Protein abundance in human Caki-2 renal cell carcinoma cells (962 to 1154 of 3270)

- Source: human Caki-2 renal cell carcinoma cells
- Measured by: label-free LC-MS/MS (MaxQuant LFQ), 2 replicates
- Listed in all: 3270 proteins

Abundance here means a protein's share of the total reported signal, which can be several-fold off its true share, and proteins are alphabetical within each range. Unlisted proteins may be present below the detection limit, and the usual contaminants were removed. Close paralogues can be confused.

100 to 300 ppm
- B2M
- CHCHD2/CHCHD2P9
- COPZ1
- DDOST
- DNAJB11
- EIF1
- EIF1AX
- FAM120A/FAM120C/FAM120A2P
- GET3
- HMGCS1/HMGCS2
- IDE
- LAMP1
- PEPD
- PPME1
- PRRC2C
- TMED9
- UBE2K

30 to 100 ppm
- ABCF2
- ACADM
- ACO1/PDE2A
- ADAR
- ADRM1
- AK1
- ALDH7A1
- ANLN
- ANP32E
- APOBEC3B/APOBEC3A
- APP
- ASNS
- ATAD3A/ATAD3C
- ATP5F1C
- ATP5PB
- BCAP31
- BLMH
- BPNT1
- BZW1
- BZW2
- CA12
- CA8
- CARHSP1
- CAVIN3
- CD2AP
- CDC5L
- CHCHD3
- CHMP4B
- CKAP5
- CMPK1
- COLGALT1
- COPS3
- CPSF6
- CRIP2
- CRKL
- CSNK2B
- CTSB
- CUL1
- CYRIB
- DAZAP1
- DECR1
- DEK
- DHFR/DHFR2
- DIAPH1
- DKC1
- DLST
- DNAJC7
- DPP3
- DRG1
- DUSP3
- DYNC1LI1
- ECI1
- EDF1
- EEF1E1
- EFHD2/EFHD1
- EHD2
- EHD4
- EIF3J
- EIF4E
- EPHA2/EPHB1/EPHB3/…
- FARSA
- FAS
- FDPS
- FKBP9/FKBP9P1
- FLOT1
- GLOD4
- GNAI3/GNAO1/GNAT1/…
- GORASP2
- GPD2
- GRSF1
- GSTK1
- H1-5
- HDAC2
- HNRNPH2
- HSPBP1
- HSPG2
- IGF2BP2
- ITPA
- LACTB2
- LGALS3BP
- LIMCH1
- LMAN2
- MACF1
- MAGED2/TRO
- MAGOHB
- MAP2
- MCMBP
- ME1
- MFGE8
- MGST1
- MPST
- MTA2
- MTCH2
- MYBBP1A
- MYO1B/MYO1A
- NAA10/NAA11
- NDUFAB1
- NIPSNAP1
- NSF
- NT5E
- NUMA1
- NUP50
- OGDH/OGDHL
- PABPC4/PABPC4L
- PAFAH1B2
- PARP4
- PBK
- PFDN1
- PFDN6
- PHF5A
- PLS1
- PML
- PMM2
- POFUT1
- POLR2H
- PRKAR1A
- PRKCI
- PRMT5
- PRPS1
- PSMD10
- PSMD5
- PYCARD
- PYGL
- RAB14
- RAB18
- RAB21
- RBM12
- RBM25
- RBM39/RBM23
- RHOG
- SAFB
- SCP2
- SDF4
- SEC22B
- SEC23A
- SEC23B
- SERPINB6
- SF1
- SF3B4
- SH3GL1/SH3GL2
- SIPA1L3
- SLC25A11
- SLC25A13
- SMARCA5
- SMC1A
- SNRPA1
- SNRPC
- SNX3
- SRC/FRK/SRMS/…
- SRP72
- SUCLG2
- SUGT1
- SUPT5H
- SYAP1
- TARDBP
- TCEA1/TCEA2
- TCOF1
- TECR
- THRAP3
- TICAM2/TMED7
- TK1
- TMEM205
- TNKS1BP1
- TNPO3
- TOMM22
- TUBA4A
- UBLCP1
- UCHL5
- UGGT1/UGGT2
- UQCRB
- USP7
- VAMP3
- VAPA
- VCAN
- XPNPEP1
- ZNF207